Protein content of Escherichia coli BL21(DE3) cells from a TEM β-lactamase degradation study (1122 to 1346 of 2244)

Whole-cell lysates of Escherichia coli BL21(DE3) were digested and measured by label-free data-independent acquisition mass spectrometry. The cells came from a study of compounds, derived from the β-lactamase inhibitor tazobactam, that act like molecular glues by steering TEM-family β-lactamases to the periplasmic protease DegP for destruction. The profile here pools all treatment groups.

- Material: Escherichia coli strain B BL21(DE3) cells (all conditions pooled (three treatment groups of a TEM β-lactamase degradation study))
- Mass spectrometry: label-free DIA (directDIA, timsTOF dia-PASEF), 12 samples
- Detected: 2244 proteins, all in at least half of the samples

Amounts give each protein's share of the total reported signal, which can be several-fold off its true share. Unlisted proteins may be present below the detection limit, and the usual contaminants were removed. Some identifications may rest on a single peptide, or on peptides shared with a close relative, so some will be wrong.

rluA: 49 ppm; frmB: 49 ppm; yniA: 49 ppm, detected in 11 of 12; fadL: 49 ppm; ydbL: 49 ppm; ytfE: 49 ppm; loiP: 49 ppm; dxr: 49 ppm; fumD: 48 ppm.
rlmD: 48 ppm; hybD: 48 ppm; birA: 48 ppm; ubiK: 48 ppm; ispE: 48 ppm; xseB: 48 ppm; ubiE: 47 ppm; ybgC: 47 ppm; yciT: 47 ppm.
ptrA: 47 ppm; rsmF: 47 ppm; purT: 47 ppm; ydiH: 46 ppm, detected in 11 of 12; yjdC: 46 ppm; srlR: 46 ppm; ycdX: 46 ppm; rsmI: 46 ppm; pssA: 46 ppm.
ypfJ: 46 ppm; ybhB: 46 ppm; thrB: 46 ppm; chbB: 46 ppm; ruvA: 46 ppm; metL: 45 ppm; allR: 45 ppm; pxpC: 45 ppm; zntR: 45 ppm.
malQ: 44 ppm; moaC: 44 ppm; exuR: 44 ppm; pdhR: 44 ppm; folE: 44 ppm; yaeQ: 43 ppm; fruK: 43 ppm; yccX: 43 ppm; ugpB: 43 ppm.
yoeB: 43 ppm; fadA: 43 ppm; ispU: 43 ppm; gdhA: 43 ppm; uidR: 42 ppm; ilvC: 42 ppm; damX: 42 ppm; entC: 42 ppm; zur: 42 ppm.
flgM: 42 ppm; cytR: 42 ppm; yafK: 42 ppm, detected in 11 of 12; glgC: 42 ppm; thrA: 42 ppm; gabT: 42 ppm; dnaT: 42 ppm; waaU: 41 ppm; eptB: 41 ppm.
hemF: 41 ppm; ibpB: 41 ppm; hisA: 41 ppm; seqA: 41 ppm; hrpA: 41 ppm; rsmD: 41 ppm, detected in 9 of 12; rlhA: 40 ppm; csdA: 40 ppm; ycjX: 40 ppm.
paaY: 40 ppm; ybaY: 39 ppm; pabA: 39 ppm; tdcD: 39 ppm; edd: 39 ppm; modE: 39 ppm; kdpE: 39 ppm; purL: 39 ppm; yejL: 39 ppm.
hcxB: 38 ppm; rpiB: 38 ppm; mutS: 38 ppm; cbl: 38 ppm; waaG: 38 ppm; fimA: 38 ppm; kch: 38 ppm; hisH: 38 ppm; yafJ: 38 ppm.
tatD: 38 ppm; ykgG: 38 ppm; csqR: 38 ppm; yidB: 38 ppm, detected in 9 of 12; tyrA: 38 ppm; ybcJ: 38 ppm; nanR: 37 ppm; rsd: 37 ppm; pmrD: 37 ppm.
recJ: 37 ppm; nfi: 37 ppm; sufC: 37 ppm; gltB: 37 ppm; rimJ: 37 ppm; mltA: 37 ppm; anmK: 37 ppm; lolB: 37 ppm; yejA: 37 ppm.
trpB: 37 ppm; sbp: 37 ppm; nudC: 37 ppm; yfaY: 36 ppm; galR: 36 ppm; treB: 36 ppm; yjiM: 36 ppm; atpG: 36 ppm; yjcO: 36 ppm.
rpoN: 36 ppm; ftsA: 36 ppm; metQ: 36 ppm; dmsA: 36 ppm; purN: 36 ppm; purK: 36 ppm; oppD: 35 ppm; zapE: 35 ppm; uhpA: 35 ppm.
arnA: 35 ppm, detected in 9 of 12; fucU: 35 ppm; pyrB: 35 ppm; relB: 35 ppm, detected in 9 of 12; nlpE: 35 ppm; purM: 35 ppm; otsB: 35 ppm; amn: 35 ppm; codA: 35 ppm.
rpmD: 34 ppm; yiaD: 34 ppm; ubiD: 34 ppm; yhhA: 34 ppm; nuoB: 34 ppm; aroC: 34 ppm; lsrR: 34 ppm, detected in 8 of 12; waaS: 34 ppm; ybcH: 34 ppm.
chrR: 34 ppm; coaBC: 34 ppm; prmC: 34 ppm; mepA: 34 ppm; rne: 34 ppm; yigI: 34 ppm; yagE: 34 ppm; atpF: 33 ppm; ybjS: 33 ppm.
yhaJ: 33 ppm; cysG: 33 ppm; mukF: 33 ppm; hemD: 33 ppm; mglA: 33 ppm; dapF: 32 ppm; glpT: 32 ppm; chaB: 32 ppm; dcrB: 32 ppm.
ybhK: 32 ppm; hcr: 32 ppm; lptB: 32 ppm; lysC: 32 ppm; lasT: 32 ppm; endA: 32 ppm; gppA: 32 ppm; yeaG: 32 ppm; cmoB: 31 ppm.
ypdB: 31 ppm; waaC: 31 ppm; livK: 31 ppm; ggt: 31 ppm; cysB: 31 ppm; mqsA: 31 ppm; ftnB: 30 ppm; proV: 30 ppm; tag: 30 ppm, detected in 11 of 12.
ykgF: 30 ppm; cydA: 30 ppm; wecE: 30 ppm; napB: 30 ppm; potF: 30 ppm; priB: 30 ppm; acrA: 29 ppm; ptsP: 29 ppm; dam: 29 ppm.
ahr: 29 ppm; mreC: 29 ppm; dmsD: 29 ppm; ygeR: 29 ppm; mukE: 29 ppm; uvrD: 29 ppm; epmC: 29 ppm; pqqL: 29 ppm; lrhA: 29 ppm.
cecR: 29 ppm; dacA: 29 ppm; dadA: 28 ppm; ruvB: 28 ppm, detected in 11 of 12; trmH: 28 ppm, detected in 9 of 12; yphF: 28 ppm; serA: 28 ppm; ebgR: 28 ppm; uvrA: 28 ppm.
dtd: 28 ppm; cspB: 28 ppm, detected in 8 of 12; truC: 28 ppm; fumC: 28 ppm; fdnG: 27 ppm; ydjF: 27 ppm; gloA: 27 ppm; yedD: 27 ppm; rng: 27 ppm.
spoT: 27 ppm; nikR: 27 ppm; yigZ: 27 ppm; ycaR: 27 ppm; nrfB: 27 ppm; yhaM: 26 ppm; ppiD: 26 ppm; thiL: 26 ppm; mobA: 26 ppm.